GBA, Glucosylceramidase, Macaca mulatta

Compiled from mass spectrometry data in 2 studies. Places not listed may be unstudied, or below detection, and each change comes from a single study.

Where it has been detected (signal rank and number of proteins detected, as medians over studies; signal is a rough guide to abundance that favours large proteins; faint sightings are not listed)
• seminal plasma  rank 590 of 1600 (1 study)
• hippocampus  rank 1200 of 5800 (1 study)
• cecum  rank 1700 of 6500 (1 study)
• thyroid gland  rank 1800 of 5000 (1 study)
• ileocecum  rank 2200 of 5300 (1 study)
• skin of back  rank 2500 of 5300 (1 study)
• pituitary gland  rank 3000 of 7200 (1 study)
• adrenal gland  rank 3000 of 7100 (1 study)
• kidney  rank 3300 of 5900 (1 study)
• supramarginal gyrus  rank 4000 of 6200 (1 study)